Sus scrofa Myosin XVIIIA (MYO18A)

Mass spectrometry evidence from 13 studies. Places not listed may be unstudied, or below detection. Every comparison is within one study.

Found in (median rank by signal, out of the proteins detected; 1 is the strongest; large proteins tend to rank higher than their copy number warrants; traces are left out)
- anterior pituitary cells | rank 560 of 6400 (1 study)
- proximal colon | rank 490 of 3500 (1 study)
- cerebral cortex | rank 580 of 4600 (1 study)
- caudate nucleus | rank 740 of 5100 (1 study)
- distal colon | rank 600 of 3200 (1 study)
- cecum | rank 1000 of 3500 (1 study)
- pancreatic ductal organoids | rank 1600 of 8300 (1 study)
- stomach fundus | rank 990 of 2400 (1 study)
- longissimus dorsi muscle | rank 1600 of 5100 (1 study)
- IPEC-J2 cells | rank 1100 of 2000 (1 study)
- pituitary gland | rank 2000 of 6400 (1 study)
- skeletal muscle | rank 1500 of 3000 (1 study)
- IPEC-J2 cells (Sus scrofa with Salmonella enterica) | rank 1300 of 2100 (1 study)
- lung | rank 2300 of 6100 (1 study)
- stomach pylorus | rank 1600 of 3000 (1 study)
- heart left ventricle | rank 1800 of 3500 (1 study)
- pancreas | rank 2700 of 6500 (2 studies, 2400 to 3000)
- granulosa cells | rank 2200 of 4300 (1 study)